**Nebulin (NEB), Cavia porcellus**

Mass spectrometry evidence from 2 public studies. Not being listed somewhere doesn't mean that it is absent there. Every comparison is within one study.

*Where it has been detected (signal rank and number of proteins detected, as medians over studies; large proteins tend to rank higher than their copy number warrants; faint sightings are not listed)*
  sclera | #3500 of 6100 (1 study)
  choroid | #4000 of 6700 (1 study)

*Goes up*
  left ventricle free wall of guinea pig hearts; aortic constriction plus isoproterenol heart failure vs sham control: 2.6× (n=4)